Rho GTPase activating protein 29 (ARHGAP29), Sus scrofa

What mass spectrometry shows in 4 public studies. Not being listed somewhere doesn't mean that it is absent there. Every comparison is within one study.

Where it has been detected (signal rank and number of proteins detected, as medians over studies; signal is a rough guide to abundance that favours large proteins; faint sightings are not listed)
- anterior pituitary cells | #1600 of 6400 (1 study)
- lung | #3200 of 6100 (1 study)
- liver | #3900 of 5600 (1 study)
- pancreatic ductal organoids | #5700 of 8300 (1 study)